# Nell2, Protein kinase C-binding protein NELL2 in Rattus norvegicus

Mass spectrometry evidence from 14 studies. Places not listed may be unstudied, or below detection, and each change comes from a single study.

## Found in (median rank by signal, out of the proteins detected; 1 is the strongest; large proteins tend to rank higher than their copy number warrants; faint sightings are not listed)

  cerebrospinal fluid	no. 43 of 730 (2 studies, 14 to 72)
  frontal cortex	no. 2300 of 5800 (2 studies, 2200 to 2400)
  lateral septum	no. 1900 of 3800 (1 study)
  hippocampus	no. 2400 of 5600 (5 studies, 2000 to 3600)
  brain	no. 2500 of 3900 (3 studies, 1500 to 2700)
  nucleus accumbens	no. 3300 of 5900 (2 studies, 1600 to 5000)
  medial prefrontal cortex	no. 3100 of 4500 (1 study)